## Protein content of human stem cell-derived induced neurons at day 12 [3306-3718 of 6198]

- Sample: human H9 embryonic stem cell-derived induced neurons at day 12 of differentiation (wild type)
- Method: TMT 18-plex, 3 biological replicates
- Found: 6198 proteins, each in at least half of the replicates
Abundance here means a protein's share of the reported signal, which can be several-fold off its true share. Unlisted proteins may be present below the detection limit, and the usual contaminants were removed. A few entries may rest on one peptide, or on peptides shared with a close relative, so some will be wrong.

rank	gene	description	amount (ppm)
3306	TAB1	TGF-beta-activated kinase 1 and MAP3K7-binding protein 1	53
3307	FAF2	FAS-associated factor 2	52
3308	PTGR3	Prostaglandin reductase 3	52
3309	ALG13	UDP-N-acetylglucosamine transferase subunit ALG13	52
3310	EGFR	Epidermal growth factor receptor	52
3311	ZFAND3	AN1-type zinc finger protein 3	52
3312	ATP6V1D	V-type proton ATPase subunit D	52
3313	ELP2	Elongator complex protein 2	52
3314	KPNA1	Importin subunit alpha-5	52
3315	DPF2	Zinc finger protein ubi-d4	52
3316	GPC6	Glypican-6	52
3317	SH3GL2	Endophilin-A1	52
3318	LZTS1	Leucine zipper putative tumor suppressor 1	52
3319	EVI5	Ecotropic viral integration site 5 protein homolog	52
3320	PPCDC	Phosphopantothenoylcysteine decarboxylase	52
3321	PAN2	PAN2-PAN3 deadenylation complex catalytic subunit PAN2	52
3322	ACOX1	Peroxisomal acyl-coenzyme A oxidase 1	52
3323	PUM2	Pumilio homolog 2	52
3324	ACYP2	Acylphosphatase-2	52
3325	CASC3	Protein CASC3	52
3326	NUP85	Nuclear pore complex protein Nup85	52
3327	SSBP3	Single-stranded DNA-binding protein 3	52
3328	UAP1	UDP-N-acetylhexosamine pyrophosphorylase	52
3329	NECTIN1	Nectin-1	52
3330	CCDC90B	Coiled-coil domain-containing protein 90B, mitochondrial	52
3331	EPC1	Enhancer of polycomb homolog 1	52
3332	CAPNS1	Calpain small subunit 1	52
3333	SENP8	Sentrin-specific protease 8	52
3334	CBLN1	Cerebellin-1	52
3335	OSBPL1A	Oxysterol-binding protein-related protein 1	52
3336	ZNF800	Zinc finger protein 800	52
3337	SCAMP3	Secretory carrier-associated membrane protein 3	52
3338	PDP1	[Pyruvate dehydrogenase [acetyl-transferring]]-phosphatase 1, mitochondrial	52
3339	SMC5	Structural maintenance of chromosomes protein 5	52
3340	RALGPS2	Ras-specific guanine nucleotide-releasing factor RalGPS2	52
3341	LDLR	Low-density lipoprotein receptor	52
3342	EXD2	Exonuclease 3'-5' domain-containing protein 2	51
3343	ORMDL2	ORM1-like protein 2	51
3344	PHC3	Polyhomeotic-like protein 3	51
3345	DAPK1	Death-associated protein kinase 1	51
3346	CDK7	Cyclin-dependent kinase 7	51
3347	TMEM65	Transmembrane protein 65	51
3348	DHRS7	Dehydrogenase/reductase SDR family member 7	51
3349	PFKFB2	6-phosphofructo-2-kinase/fructose-2,6-bisphosphatase 2	51
3350	GNPAT	Dihydroxyacetone phosphate acyltransferase	51
3351	ANKRD28	Serine/threonine-protein phosphatase 6 regulatory ankyrin repeat subunit A	51
3352	PREB	Guanine nucleotide-exchange factor SEC12	51
3353	HIBADH	3-hydroxyisobutyrate dehydrogenase, mitochondrial	51
3354	CSNK2B	Casein kinase II subunit beta	51
3355	FDXR	J3QQX3_HUMAN NADPH:adrenodoxin oxidoreductase, mitochondrial	51
3356	PHLDB1	Pleckstrin homology-like domain family B member 1	51
3357	ABLIM1	Actin-binding LIM protein 1	51
3358	PPP2CA	Serine/threonine-protein phosphatase 2A catalytic subunit alpha isoform	51
3359	SCML2	Sex comb on midleg-like protein 2	51
3360	CSK	Tyrosine-protein kinase CSK	51
3361	KSR1	Kinase suppressor of Ras 1	51
3362	RNMT	mRNA cap guanine-N(7) methyltransferase	51
3363	XRCC4	DNA repair protein XRCC4	51
3364	TAF6	Transcription initiation factor TFIID subunit 6	51
3365	NAA25	N-alpha-acetyltransferase 25, NatB auxiliary subunit	51
3366	STARD7	StAR-related lipid transfer protein 7, mitochondrial	51
3367	POLR3C	DNA-directed RNA polymerase III subunit RPC3	51
3368	ATP6V1G2	V-type proton ATPase subunit G 2	51
3369	RBM27	RNA-binding protein 27	51
3370	HDAC5	Histone deacetylase 5	51
3371	PLOD3	Multifunctional procollagen lysine hydroxylase and glycosyltransferase LH3	51
3372	OCIAD1	OCIA domain-containing protein 1	51
3373	GOPC	Golgi-associated PDZ and coiled-coil motif-containing protein	51
3374	WDR70	WD repeat-containing protein 70	51
3375	ATAD2	ATPase family AAA domain-containing protein 2	51
3376	BCAT2	Branched-chain-amino-acid aminotransferase, mitochondrial	51
3377	ZNF691	Zinc finger protein 691	51
3378	HMCES	Abasic site processing protein HMCES	51
3379	PML	Protein PML	51
3380	TAF15	TATA-binding protein-associated factor 2N	50
3381	SIL1	Nucleotide exchange factor SIL1	50
3382	RPUSD2	Pseudouridylate synthase RPUSD2	50
3383	ATP1B3	Sodium/potassium-transporting ATPase subunit beta-3	50
3384	UBE2J1	Ubiquitin-conjugating enzyme E2 J1	50
3385	ARSF	Arylsulfatase F	50
3386	AFG2B	ATPase family gene 2 protein homolog B	50
3387	FN3K	Fructosamine-3-kinase	50
3388	NEIL2	Endonuclease 8-like 2	50
3389	ARRB2	Beta-arrestin-2	50
3390	BCKDHA	2-oxoisovalerate dehydrogenase subunit alpha, mitochondrial	50
3391	MME	Neprilysin	50
3392	SMAD4	Mothers against decapentaplegic homolog 4	50
3393	CC2D1B	Coiled-coil and C2 domain-containing protein 1B	50
3394	BAP1	Ubiquitin carboxyl-terminal hydrolase BAP1	50
3395	SCAP	Sterol regulatory element-binding protein cleavage-activating protein	50
3396	TGOLN2	Trans-Golgi network integral membrane protein 2	50
3397	PPOX	Protoporphyrinogen oxidase	50
3398	HSPA14	Heat shock 70 kDa protein 14	50
3399	ZC3H7B	Zinc finger CCCH domain-containing protein 7B	50
3400	HSF1	Heat shock factor protein 1	50
3401	TMEM126A	Transmembrane protein 126A	50
3402	EXTL3	Exostosin-like 3	50
3403	GDPGP1	GDP-D-glucose phosphorylase 1	50
3404	TTC5	Tetratricopeptide repeat protein 5	50
3405	CAPZA2	F-actin-capping protein subunit alpha-2	50
3406	ANLN	Anillin	50
3407	SREBF2	Sterol regulatory element-binding protein 2	50
3408	GATB	Glutamyl-tRNA(Gln) amidotransferase subunit B, mitochondrial	50
3409	TNFRSF10B	Tumor necrosis factor receptor superfamily member 10B	50
3410	LACTB2	Endoribonuclease LACTB2	50
3411	CLCN6	H(+)/Cl(-) exchange transporter 6	50
3412	GMPPB	Mannose-1-phosphate guanylyltransferase catalytic subunit beta	50
3413	CAMK4	Calcium/calmodulin-dependent protein kinase type IV	50
3414	ZNF207	BUB3-interacting and GLEBS motif-containing protein ZNF207	49
3415	ESYT2	Extended synaptotagmin-2	49
3416	BCORL1	BCL-6 corepressor-like protein 1	49
3417	ABHD6	Monoacylglycerol lipase ABHD6	49
3418	DDX50	ATP-dependent RNA helicase DDX50	49
3419	LRRC42	Leucine-rich repeat-containing protein 42	49
3420	KAT6B	Histone acetyltransferase KAT6B	49
3421	WDR26	WD repeat-containing protein 26	49
3422	TMCO1	Calcium load-activated calcium channel	49
3423	FARS2	Phenylalanine--tRNA ligase, mitochondrial	49
3424	PTPN13	Tyrosine-protein phosphatase non-receptor type 13	49
3425	ERBIN	Erbin	49
3426	BID	BH3-interacting domain death agonist	49
3427	FADS1	Acyl-CoA (8-3)-desaturase	49
3428	TRIOBP	TRIO and F-actin-binding protein	49
3429	CALCOCO2	Calcium-binding and coiled-coil domain-containing protein 2	49
3430	PLCH2	1-phosphatidylinositol 4,5-bisphosphate phosphodiesterase eta-2	49
3431	STX17	Syntaxin-17	49
3432	SNAPIN	SNARE-associated protein Snapin	49
3433	PTPRA	Receptor-type tyrosine-protein phosphatase alpha	49
3434	P3H1	Prolyl 3-hydroxylase 1	49
3435	INPPL1	Phosphatidylinositol 3,4,5-trisphosphate 5-phosphatase 2	49
3436	PEX11B	Peroxisomal membrane protein 11B	49
3437	USE1	Vesicle transport protein USE1	49
3438	DNPEP	Aspartyl aminopeptidase	49
3439	EIF2AK4	eIF-2-alpha kinase GCN2	49
3440	TBC1D2B	TBC1 domain family member 2B	49
3441	SPAST	Spastin	49
3442	NAP1L5	Nucleosome assembly protein 1-like 5	49
3443	KIAA1191	Putative monooxygenase p33MONOX	48
3444	TAF12	Transcription initiation factor TFIID subunit 12	48
3445	LATS1	Serine/threonine-protein kinase LATS1	48
3446	LNPEP	Leucyl-cystinyl aminopeptidase	48
3447	CAPN7	Calpain-7	48
3448	NDUFB9	NADH dehydrogenase [ubiquinone] 1 beta subcomplex subunit 9	48
3449	DAG1	Dystroglycan 1	48
3450	NIFK	MKI67 FHA domain-interacting nucleolar phosphoprotein	48
3451	PYGM	Glycogen phosphorylase, muscle form	48
3452	DDX54	ATP-dependent RNA helicase DDX54	48
3453	MRRF	Ribosome-recycling factor, mitochondrial	48
3454	CIP2A	Protein CIP2A	48
3455	SCGN	Secretagogin	48
3456	PPP3CA	Protein phosphatase 3 catalytic subunit alpha	48
3457	PWWP2A	PWWP domain-containing protein 2A	48
3458	ADI1	Acireductone dioxygenase	48
3459	NUDT12	NAD-capped RNA hydrolase NUDT12	48
3460	PGRMC2	Membrane-associated progesterone receptor component 2	48
3461	YJU2	Splicing factor YJU2	48
3462	MRPL45	Large ribosomal subunit protein mL45	48
3463	B3GAT3	Galactosylgalactosylxylosylprotein 3-beta-glucuronosyltransferase 3	48
3464	IRF2BP2	Interferon regulatory factor 2-binding protein 2	48
3465	MGME1	Mitochondrial genome maintenance exonuclease 1	48
3466	OSBPL9	Oxysterol-binding protein-related protein 9	48
3467	SIRT1	NAD-dependent protein deacetylase sirtuin-1	48
3468	ABCE1	ATP-binding cassette sub-family E member 1	48
3469	SLC39A10	Zinc transporter ZIP10	48
3470	RNF25	E3 ubiquitin-protein ligase RNF25	48
3471	TMTC4	Protein O-mannosyl-transferase TMTC4	48
3472	GABARAPL2	Gamma-aminobutyric acid receptor-associated protein-like 2	48
3473	LTV1	Protein LTV1 homolog	48
3474	FBXO2	F-box only protein 2	48
3475	ABI1	Abl interactor 1	48
3476	FASTKD1	FAST kinase domain-containing protein 1, mitochondrial	48
3477	USP3	Ubiquitin carboxyl-terminal hydrolase 3	48
3478	TRIM3	Tripartite motif-containing protein 3	48
3479	U2AF1	Splicing factor U2AF 35 kDa subunit	47
3480	EFNB1	Ephrin-B1	47
3481	FAM32A	Protein FAM32A	47
3482	KDM2A	Lysine-specific demethylase 2A	47
3483	GEMIN4	Gem-associated protein 4	47
3484	GFPT2	Glutamine--fructose-6-phosphate aminotransferase [isomerizing] 2	47
3485	PALM2AKAP2	PALM2-AKAP2 fusion protein	47
3486	ZC3H11A	Zinc finger CCCH domain-containing protein 11A	47
3487	ZER1	Protein zer-1 homolog	47
3488	GRIK2	Glutamate receptor ionotropic, kainate 2	47
3489	PPIE	Peptidyl-prolyl cis-trans isomerase E	47
3490	LAMB2	Laminin subunit beta-2	47
3491	PWP2	Periodic tryptophan protein 2 homolog	47
3492	BCCIP	BRCA2 and CDKN1A-interacting protein	47
3493	APLP2	Amyloid beta precursor like protein 2	47
3494	PYCR1	Pyrroline-5-carboxylate reductase 1, mitochondrial	47
3495	SLC12A6	Solute carrier family 12 member 6	47
3496	GPM6B	Neuronal membrane glycoprotein M6-b	47
3497	GTF3C2	General transcription factor 3C polypeptide 2	47
3498	SEH1L	Nucleoporin SEH1	47
3499	TNRC6A	Trinucleotide repeat-containing gene 6A protein	47
3500	PRPF18	Pre-mRNA-splicing factor 18	47
3501	PPM1L	Protein phosphatase 1L	47
3502	MECR	Enoyl-[acyl-carrier-protein] reductase, mitochondrial	47
3503	EDC3	Enhancer of mRNA-decapping protein 3	47
3504	TP53BP2	Apoptosis-stimulating of p53 protein 2	47
3505	SIKE1	Suppressor of IKBKE 1	47
3506	PKNOX1	Homeobox protein PKNOX1	47
3507	WDR5	WD repeat-containing protein 5	47
3508	OSBPL11	Oxysterol-binding protein-related protein 11	47
3509	NDUFAF1	Complex I intermediate-associated protein 30, mitochondrial	47
3510	SV2A	Synaptic vesicle glycoprotein 2A	47
3511	SMPD3	Sphingomyelin phosphodiesterase 3	47
3512	PPIL4	Peptidyl-prolyl cis-trans isomerase-like 4	47
3513	RRP15	RRP15-like protein	47
3514	HMGA2	High mobility group protein HMGI-C	47
3515	MED29	Mediator of RNA polymerase II transcription subunit 29	47
3516	TAF5	Transcription initiation factor TFIID subunit 5	47
3517	SSH2	Protein phosphatase Slingshot homolog 2	47
3518	SYT7	Synaptotagmin-7	47
3519	MRPL3	Large ribosomal subunit protein uL3m	46
3520	GOLIM4	Golgi integral membrane protein 4	46
3521	CLPTM1	Putative lipid scramblase CLPTM1	46
3522	B3GLCT	Beta-1,3-glucosyltransferase	46
3523	HSDL2	Hydroxysteroid dehydrogenase-like protein 2	46
3524	TRAPPC3	Trafficking protein particle complex subunit 3	46
3525	PIP4P1	Type 1 phosphatidylinositol 4,5-bisphosphate 4-phosphatase	46
3526	TTL	Tubulin--tyrosine ligase	46
3527	SASH1	SAM and SH3 domain-containing protein 1	46
3528	DPCD	Protein DPCD	46
3529	TAF1	Transcription initiation factor TFIID subunit 1	46
3530	RFC3	Replication factor C subunit 3	46
3531	PCGF1	Polycomb group RING finger protein 1	46
3532	SPC24	Kinetochore protein Spc24	46
3533	LETMD1	LETM1 domain-containing protein 1	46
3534	ODF2	Outer dense fiber protein 2	46
3535	GTF2F2	General transcription factor IIF subunit 2	46
3536	DNAJB5	DnaJ homolog subfamily B member 5	46
3537	CISD1	CDGSH iron-sulfur domain-containing protein 1	46
3538	RNPC3	RNA-binding region-containing protein 3	46
3539	MCC	Colorectal mutant cancer protein	46
3540	TECPR1	Tectonin beta-propeller repeat-containing protein 1	46
3541	QRICH1	Transcriptional regulator QRICH1	46
3542	NVL	Nuclear valosin-containing protein-like	46
3543	NDN	Necdin	46
3544	RIOX2	Ribosomal oxygenase 2	46
3545	LPCAT1	Lysophosphatidylcholine acyltransferase 1	46
3546	MED12	Mediator of RNA polymerase II transcription subunit 12	46
3547	SRFBP1	Serum response factor-binding protein 1	46
3548	TBK1	Serine/threonine-protein kinase TBK1	46
3549	MAGT1	Dolichyl-diphosphooligosaccharide--protein glycosyltransferase subunit MAGT1	46
3550	FASTKD2	FAST kinase domain-containing protein 2, mitochondrial	45
3551	GNB4	Guanine nucleotide-binding protein subunit beta-4	45
3552	DCUN1D5	DCN1-like protein 5	45
3553	AIF1L	Allograft inflammatory factor 1-like	45
3554	DNAJC5	DnaJ homolog subfamily C member 5	45
3555	AGO3	Protein argonaute-3	45
3556	PMS2	Mismatch repair endonuclease PMS2	45
3557	PCTP	Phosphatidylcholine transfer protein	45
3558	EEIG2	EEIG family member 2	45
3559	BCL9L	B-cell CLL/lymphoma 9-like protein	45
3560	ATRN	Attractin	45
3561	RPL37A	Large ribosomal subunit protein eL43	45
3562	C1orf198	Uncharacterized protein C1orf198	45
3563	GRPEL1	GrpE protein homolog 1, mitochondrial	45
3564	FOXK1	Forkhead box protein K1	45
3565	GPBP1	Vasculin	45
3566	RPE	Ribulose-phosphate 3-epimerase	45
3567	ZNF687	Zinc finger protein 687	45
3568	GORASP2	Golgi reassembly-stacking protein 2	45
3569	DPH5	Diphthine methyl ester synthase	45
3570	MB21D2	Nucleotidyltransferase MB21D2	45
3571	RPL26	Large ribosomal subunit protein uL24	45
3572	SGTB	Small glutamine-rich tetratricopeptide repeat-containing protein beta	45
3573	SH3BP5L	SH3 domain-binding protein 5-like	45
3574	SPTLC1	Serine palmitoyltransferase 1	45
3575	TLK1	Serine/threonine-protein kinase tousled-like 1	45
3576	BMERB1	bMERB domain-containing protein 1	45
3577	EIF2S1	Eukaryotic translation initiation factor 2 subunit 1	45
3578	CAMKK2	Calcium/calmodulin-dependent protein kinase kinase 2	44
3579	CEP350	Centrosome-associated protein 350	44
3580	FBRSL1	Fibrosin-1-like protein	44
3581	PCMT1	Protein-L-isoaspartate(D-aspartate) O-methyltransferase	44
3582	MED10	Mediator of RNA polymerase II transcription subunit 10	44
3583	PALD1	Paladin	44
3584	SNRPB2	U2 small nuclear ribonucleoprotein B''	44
3585	TRAPPC12	Trafficking protein particle complex subunit 12	44
3586	WDR48	WD repeat-containing protein 48	44
3587	MLXIP	MLX-interacting protein	44
3588	HID1	Protein HID1	44
3589	ITPRIP	Inositol 1,4,5-trisphosphate receptor-interacting protein	44
3590	UBQLN2	Ubiquilin-2	44
3591	CABIN1	Calcineurin-binding protein cabin-1	44
3592	RAF1	RAF proto-oncogene serine/threonine-protein kinase	44
3593	TTC1	Tetratricopeptide repeat protein 1	44
3594	GALE	UDP-glucose 4-epimerase	44
3595	CDH6	Cadherin-6	44
3596	DCAF13	DDB1- and CUL4-associated factor 13	44
3597	LMTK2	Serine/threonine-protein kinase LMTK2	44
3598	CDK17	Cyclin-dependent kinase 17	44
3599	PGP	Glycerol-3-phosphate phosphatase	44
3600	LAMTOR2	Ragulator complex protein LAMTOR2	44
3601	SETX	Probable helicase senataxin	44
3602	OXR1	Oxidation resistance protein 1	44
3603	ANKZF1	tRNA endonuclease ANKZF1	44
3604	CHORDC1	Cysteine and histidine-rich domain-containing protein 1	44
3605	PCDH19	Protocadherin-19	44
3606	WASL	Actin nucleation-promoting factor WASL	44
3607	DHCR24	Delta(24)-sterol reductase	44
3608	OGFOD1	Prolyl 3-hydroxylase OGFOD1	44
3609	RRAGC	Ras-related GTP-binding protein C	44
3610	ZNF592	Zinc finger protein 592	44
3611	MARK1	Serine/threonine-protein kinase MARK1	44
3612	CLPB	Mitochondrial disaggregase	44
3613	POLR2M	DNA-directed RNA polymerase II subunit GRINL1A	44
3614	SMAP2	Stromal membrane-associated protein 2	44
3615	NEFH	Neurofilament heavy polypeptide	44
3616	DAXX	Death domain-associated protein 6	44
3617	SH3BP1	SH3 domain-binding protein 1	43
3618	GET4	Golgi to ER traffic protein 4 homolog	43
3619	PPP2R5B	Serine/threonine-protein phosphatase 2A 56 kDa regulatory subunit beta isoform	43
3620	FAM219A	Protein FAM219A	43
3621	SETMAR	Histone-lysine N-methyltransferase SETMAR	43
3622	TSN	Translin	43
3623	CYTH2	Cytohesin-2	43
3624	CDC37L1	Hsp90 co-chaperone Cdc37-like 1	43
3625	TTI1	TELO2-interacting protein 1 homolog	43
3626	TOM1	Target of Myb1 membrane trafficking protein	43
3627	EXOC3	Exocyst complex component 3	43
3628	ZNF593	Zinc finger protein 593	43
3629	MALSU1	Mitochondrial assembly of ribosomal large subunit protein 1	43
3630	SERPINB6	Serpin B6	43
3631	PBX3	Pre-B-cell leukemia transcription factor 3	43
3632	REXO2	Oligoribonuclease, mitochondrial	43
3633	RRP9	U3 small nucleolar RNA-interacting protein 2	43
3634	POLR2E	DNA-directed RNA polymerases I, II, and III subunit RPABC1	43
3635	PRKCD	Protein kinase C delta type	43
3636	EIF2AK3	Eukaryotic translation initiation factor 2-alpha kinase 3	43
3637	RPRD1A	Regulation of nuclear pre-mRNA domain-containing protein 1A	43
3638	HGH1	Protein HGH1 homolog	43
3639	EEFSEC	Selenocysteine-specific elongation factor	43
3640	NDUFA10	NADH dehydrogenase [ubiquinone] 1 alpha subcomplex subunit 10, mitochondrial	43
3641	KGD4	Alpha-ketoglutarate dehydrogenase component 4	43
3642	CCDC22	Coiled-coil domain-containing protein 22	43
3643	WBP2	WW domain-binding protein 2	43
3644	FBXO38	F-box only protein 38	43
3645	RAVER1	E9PAU2_HUMAN Ribonucleoprotein PTB-binding 1	43
3646	NCAPD3	Condensin-2 complex subunit D3	43
3647	DNAJC1	DnaJ homolog subfamily C member 1	43
3648	GLCE	D-glucuronyl C5-epimerase	43
3649	N4BP2	NEDD4-binding protein 2	43
3650	AHNAK2	Protein AHNAK2	43
3651	CASZ1	Zinc finger protein castor homolog 1	43
3652	CIAO1	Probable cytosolic iron-sulfur protein assembly protein CIAO1	43
3653	OBI1	ORC ubiquitin ligase 1	43
3654	LYRM7	Complex III assembly factor LYRM7	43
3655	NADK2	NAD kinase 2, mitochondrial	43
3656	SUOX	Sulfite oxidase, mitochondrial	42
3657	KCTD10	BTB/POZ domain-containing adapter for CUL3-mediated RhoA degradation protein 3	42
3658	PLCD1	1-phosphatidylinositol 4,5-bisphosphate phosphodiesterase delta-1	42
3659	ARFIP1	Arfaptin-1	42
3660	MYG1	MYG1 exonuclease	42
3661	FAM114A2	Protein FAM114A2	42
3662	ETNK1	Ethanolamine kinase 1	42
3663	RSBN1	Lysine-specific demethylase 9	42
3664	BABAM1	BRISC and BRCA1-A complex member 1	42
3665	SLC26A6	Solute carrier family 26 member 6	42
3666	RGS12	Regulator of G-protein signaling 12	42
3667	LRRC20	Leucine-rich repeat-containing protein 20	42
3668	RBMXL1	RNA binding motif protein, X-linked-like-1	42
3669	RRP7A	Ribosomal RNA-processing protein 7 homolog A	42
3670	TRIR	Telomerase RNA component interacting RNase	42
3671	GREB1L	GREB1-like protein	42
3672	WDR37	WD repeat-containing protein 37	42
3673	THSD7A	Thrombospondin type-1 domain-containing protein 7A	42
3674	LIX1L	LIX1-like protein	42
3675	EIF4EBP1	Eukaryotic translation initiation factor 4E-binding protein 1	42
3676	IMPDH1	Inosine-5'-monophosphate dehydrogenase 1	42
3677	ISCA1	Iron-sulfur cluster assembly 1 homolog, mitochondrial	42
3678	SGCB	Beta-sarcoglycan	42
3679	MAT2B	Methionine adenosyltransferase 2 subunit beta	42
3680	JUND	Transcription factor JunD	42
3681	CUSTOS	Protein CUSTOS	42
3682	HOMER1	Homer protein homolog 1	42
3683	ADPGK	ADP-dependent glucokinase	42
3684	MTX1	Metaxin-1	42
3685	TUBGCP5	Gamma-tubulin complex component 5	42
3686	TMEM33	Transmembrane protein 33	42
3687	CRABP2	Cellular retinoic acid-binding protein 2	42
3688	SBNO1	Protein strawberry notch homolog 1	42
3689	STAT3	Signal transducer and activator of transcription 3	42
3690	FHIT	Bis(5'-adenosyl)-triphosphatase	42
3691	CHD9	Chromodomain-helicase-DNA-binding protein 9	41
3692	PPP4R2	Serine/threonine-protein phosphatase 4 regulatory subunit 2	41
3693	UBR7	Putative E3 ubiquitin-protein ligase UBR7	41
3694	CNOT2	CCR4-NOT transcription complex subunit 2	41
3695	SHOC2	Leucine-rich repeat protein SHOC-2	41
3696	EVL	Ena/VASP-like protein	41
3697	CHAF1A	Chromatin assembly factor 1 subunit A	41
3698	SRPRB	Signal recognition particle receptor subunit beta	41
3699	HPS6	BLOC-2 complex member HPS6	41
3700	SPIN1	Spindlin-1	41
3701	LEMD3	Inner nuclear membrane protein Man1	41
3702	ARHGEF18	Rho guanine nucleotide exchange factor 18	41
3703	ZNF362	Zinc finger protein 362	41
3704	BRSK1	Serine/threonine-protein kinase BRSK1	41
3705	GRIA3	Glutamate receptor 3	41
3706	INTS12	Integrator complex subunit 12	41
3707	HELZ	Probable helicase with zinc finger domain	41
3708	MYO1D	Unconventional myosin-Id	41
3709	TBC1D9B	TBC1 domain family member 9B	41
3710	CIAO2B	Cytosolic iron-sulfur assembly component 2B	41
3711	HACL1	2-hydroxyacyl-CoA lyase 1	41
3712	TRAPPC10	Trafficking protein particle complex subunit 10	41
3713	TOMM22	Mitochondrial import receptor subunit TOM22 homolog	41
3714	MTPAP	Poly(A) RNA polymerase, mitochondrial	41
3715	DHPS	Deoxyhypusine synthase	41
3716	SRGAP2	SLIT-ROBO Rho GTPase-activating protein 2	41
3717	ATP2B4	Plasma membrane calcium-transporting ATPase 4	41
3718	CNNM4	Metal transporter CNNM4	41